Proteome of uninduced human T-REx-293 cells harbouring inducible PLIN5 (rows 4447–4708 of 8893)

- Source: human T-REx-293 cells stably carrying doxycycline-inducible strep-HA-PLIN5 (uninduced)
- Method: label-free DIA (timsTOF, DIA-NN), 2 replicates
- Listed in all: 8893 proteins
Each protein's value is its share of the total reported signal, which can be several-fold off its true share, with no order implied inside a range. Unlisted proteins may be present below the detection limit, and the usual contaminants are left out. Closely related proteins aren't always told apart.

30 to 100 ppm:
- ABI2
- ABR
- ACY1
- AGAP3
- AGPAT3
- AGPAT5
- AMDHD2
- ANAPC10
- ARID4B
- ARNT
- ASPM
- ATE1
- ATP2B4
- ATP6V1F
- C11orf54
- C7orf25
- CAMSAP1
- CASC3
- CCDC22
- CCNH
- CCNL1
- CCNY
- CEP290
- CERT1
- CFAP410
- CIP2A
- CLASRP
- CNOT4
- CPNE8
- CTH
- CTSC
- DAG1
- DHRS7
- DIP2C
- DLG3
- DMAC1
- DTNA
- ENTR1
- EPHA7
- FAM32A
- FAM91A1
- FARP2
- FASTKD3
- FBRS
- FBXO7
- FNBP1
- FYN
- GBE1
- GIGYF1
- GLIPR2
- GPATCH11
- GPRIN1
- GUCY1B1
- HACD2
- HAUS3
- HAUS4
- HDAC3
- HEATR5B
- HEATR6
- HSPA12A
- IFT74
- ING4
- INTS4
- JAK1
- KATNA1
- KDM5A
- LIN9
- LRRC57
- LRRC8A
- LYN
- MARS2
- MCM10
- MEAF6
- MEMO1
- MPP7
- MPRIP
- MRPS18C
- MTFR1L
- NAGLU
- NDUFB8
- NEDD4L
- NKIRAS2
- NMT2
- NOPCHAP1
- NPC2
- NPTN
- NUDT14
- P4HA2
- PALM2AKAP2
- PALS1
- PEX3
- PLCB3
- PLXNB2
- POLR3D
- POLR3G
- PPFIA1
- PPM1B
- PRMT7
- PSAP
- PTGR2
- PTPN2
- RABEPK
- RAD1
- RAP1A
- RAPGEF1
- RHOB
- RPS6KB2
- RWDD1
- S100A11
- SKA1
- SLAIN2
- SLC12A7
- SLC6A15
- STAM2
- STK24
- TAF12
- TAF6L
- TMEM102
- TOM1
- TPMT
- TRIT1
- TYSND1
- UBAC2
- UBP1
- UCKL1
- UFSP2
- UIMC1
- VPS26C
- VPS50
- VPS53
- XXYLT1
- ZC3H12C
- ZMYND8
- ZNF691
- ZNF771
- ZNHIT2
- ZZZ3

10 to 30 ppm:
- ACYP2
- ADD2
- ADGRE5
- AGTPBP1
- ANKRD13D
- ARFGAP3
- ARMC10
- BAZ2B
- BNIP2
- BRI3
- BRPF1
- BUD13
- C11orf68
- C1D
- C2CD5
- CBLL1
- CBX6
- CCDC82
- CCDC9
- CCDC97
- CDC42BPB
- CFAP36
- CIAO3
- CLK3
- CLP1
- CMTM4
- COG4
- COMMD3
- COMTD1
- CSNK1G3
- CST3
- CUEDC2
- CXXC1
- DAAM1
- DNASE2
- EP300
- ERAP2
- ESRRA
- EXOG
- FLNC
- FUNDC1
- FYTTD1
- GOLPH3L
- GPRC5A
- GTF2E2
- HOXD10
- HSD17B7
- IKBKB
- INTS10
- INTS9
- IPO13
- KCMF1
- KIAA1671
- KIF1C
- KLHDC4
- LAGE3
- LAMTOR4
- LMBR1
- LRRC8C
- LSM5
- MAN2A1
- MAP4K4
- MCM3AP
- MEGF8
- METTL15
- METTL9
- MIER1
- MLST8
- MORC3
- MTX3
- NADK
- NCOR2
- NDUFAF7
- NECTIN2
- NOA1
- NR2C2AP
- NRM
- NSUN5
- NSUN5P2/NSUN5
- OSGEPL1
- PARVA
- PHLDB3
- PIBF1
- PKP4
- PLPP3
- POC5
- POGLUT3
- PPP2R2D
- PPP2R5A
- QRICH1
- RAB4B
- RAB6B
- RABEP2
- RALGAPB
- RARS2
- RCOR3
- RRAGB/RRAGA
- SBNO1
- SEC24D
- SGSH
- SGSM2
- SH3BP4
- SIRT1
- SPATA33
- SPIN1
- SPTY2D1
- STXBP4
- SWAP70
- SYNGR1
- TNFRSF10B
- TRIOBP
- TROAP
- TTC38
- TWNK
- TXNDC16
- UBE2E1/UBE2E3/UBE2E2
- UTP23
- ZC3H7A
- ZHX2
- ZMYM1
- ZNF609
- ZNG1B
- ZNRD2
- ZWILCH
- ZWINT